SLC6A11 (Sodium- and chloride-dependent GABA transporter 3), Homo sapiens

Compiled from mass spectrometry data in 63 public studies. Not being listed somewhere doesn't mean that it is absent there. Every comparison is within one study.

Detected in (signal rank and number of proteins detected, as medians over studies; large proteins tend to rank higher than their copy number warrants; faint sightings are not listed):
* brainstem [no. 350 of 4000 (1 study)]
* substantia nigra [no. 380 of 3200 (4 studies, 76 to 540)]
* temporal cortex [no. 710 of 4800 (2 studies, 510 to 900)]
* differentiated neural progenitor cells [no. 830 of 5900 (1 study)]
* olfactory bulb [no. 690 of 3300 (1 study)]
* medulla oblongata [no. 830 of 2900 (1 study)]
* MFM223 and MDA-MB-231 cells [no. 1500 of 6900 (1 study)]
* dentate gyrus [no. 1300 of 4900 (1 study)]
* brain [no. 1200 of 4700 (5 studies, 520 to 3500)]
* occipital cortex [no. 1200 of 3800 (1 study)]
* prefrontal cortex [no. 2000 of 8500 (1 study)]
* parietal cortex [no. 1400 of 3700 (1 study)]
* entorhinal cortex [no. 1600 of 4800 (1 study)]
* hippocampal graft (Homo sapiens with Mus musculus) [no. 2000 of 7600 (1 study)]
* CA1 region of hippocampus [no. 1700 of 5300 (1 study)]
* perirhinal cortex [no. 1700 of 4900 (1 study)]
* frontal cortex [no. 1600 of 4100 (3 studies, 950 to 2500)]
* cerebral cortex [no. 1900 of 5500 (5 studies, 1300 to 2800)]
* premotor cortex [no. 1700 of 3700 (1 study)]
* cerebellum [no. 1800 of 3700 (4 studies, 1400 to 2200)]
* temporal lobe [no. 2000 of 3800 (1 study)]
* dorsolateral prefrontal cortex [no. 1700 of 2800 (1 study)]
* high-grade glioma [no. 2200 of 4600 (1 study)]
* cortical organoids [no. 2300 of 4900 (1 study)]
* hippocampus [no. 2400 of 4800 (3 studies, 1800 to 3000)]
* Purkinje cells [no. 2100 of 3400 (1 study)]
* HepG2 cells [no. 3200 of 7800 (10 studies, middle half 2500 to 4200)]
* N/TERT-1 keratinocytes [no. 3300 of 6900 (1 study)]
* white matter [no. 3700 of 6900 (1 study)]
* Huh7 cells (Homo sapiens with MERS coronavirus) [no. 3900 of 6900 (1 study)]
* Huh7 cells [no. 4800 of 9800 (3 studies, 3900 to 6600)]
* Huh7 cells (Homo sapiens with SARS coronavirus) [no. 4300 of 6500 (1 study)]

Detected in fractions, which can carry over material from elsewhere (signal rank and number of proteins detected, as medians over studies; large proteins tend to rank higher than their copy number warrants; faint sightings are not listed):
* T128 cells, cell surface [no. 350 of 2800 (1 study)]
* N/TERT keratinocytes, cell surface [no. 370 of 2800 (1 study)]
* HaCaT cells, cell surface [no. 240 of 1100 (1 study)]
* substantia nigra, synaptosomes [no. 300 of 1100 (1 study)]
* substantia nigra, neuromelanin granules [no. 410 of 1800 (1 study)]
* amniotic fluid, extracellular vesicles [no. 690 of 4100 (2 studies, 660 to 720)]
* cerebral cortex, synaptoneurosomes [no. 1400 of 5400 (1 study)]
* retina, RIPA buffer extract [no. 1300 of 4600 (1 study)]

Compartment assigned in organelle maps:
* plasma membrane [HEK293 cells]

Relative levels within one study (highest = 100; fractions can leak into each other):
* fractions of MDA-MB-231 cells: motile vesicles 100, large extracellular vesicles 96

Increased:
* cortical organoids (IDMA medium) vs undifferentiated iPSCs — 10-week cortical organoids differentiated from human induced pluripotent stem cells vs human induced pluripotent stem cells (UCLiOO017-A-1 line) — quantified only in IDMA organoid (n=3)
* 14 days of differentiation (PBS) vs undifferentiated — human neural stem cells differentiated in culture for 14 days vs human neural stem cells in culture — quantified only in PBS (n=3)
* day 3 vs day 0 of neuronal induction, 2D culture — human ReNcell neural stem cells differentiated into neurons — 2.4x (n=2)
* day 8 vs day 0 of neuronal induction, 2D culture — human ReNcell neural stem cells differentiated into neurons — 4.3x (n=2)
* day 18 vs day 0 of neuronal induction, 2D culture — human ReNcell neural stem cells differentiated into neurons — 5.4x (n=2)
* day 3 vs day 0 of neuronal induction, 3D culture — human ReNcell neural stem cells differentiated into neurons — 1.6x (n=2)
* day 8 vs day 0 of neuronal induction, 3D culture — human ReNcell neural stem cells differentiated into neurons — 1.6x (n=2)
* day 90 vs day 60 — intact dorsal forebrain-enriched telencephalic organoids grown from human H9 embryonic stem cells — 2x (n=3)

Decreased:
* 3D culture vs 2D culture — human C3A hepatocellular carcinoma cells — 1.6x (n=3)

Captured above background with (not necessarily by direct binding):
* E273T envelope pull-down vs control pull-down — anti-FLAG pull-downs from human HaCaT keratinocytes expressing FLAG-tagged dengue virus envelope protein — quantified only in HaCaT E273T (n=3)
* Kir2.1 wild-type BioID vs transmembrane control BioID — BirA*-FLAG bait BioID streptavidin pull-downs from human Flp-In T-REx 293 cells — quantified only in Kir2.1 WT (n=3)

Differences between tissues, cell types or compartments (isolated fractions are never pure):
* isolated cerebral vessels vs bulk cortical tissue — cortical brain tissue of healthy adult humans — 3.5x lower (n=4)
* MoVes vs small EVs — extracellular vesicles from human MDA-MB-231 breast cancer cells — quantified only in MoVes (n=3)